# RIOK2 RIO kinase 2, Chlorocebus sabaeus [A0A0D9RP30]

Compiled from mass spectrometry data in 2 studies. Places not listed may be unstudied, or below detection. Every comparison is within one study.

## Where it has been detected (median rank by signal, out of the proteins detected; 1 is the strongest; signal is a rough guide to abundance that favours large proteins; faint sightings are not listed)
- Vero E6 cells | #3100 of 6100 (1 study)
- COS-7 cells | #3800 of 7900 (1 study)
- Vero E6 cells (Chlorocebus sabaeus with Severe acute respiratory syndrome coronavirus 2) | #3600 of 6100 (1 study)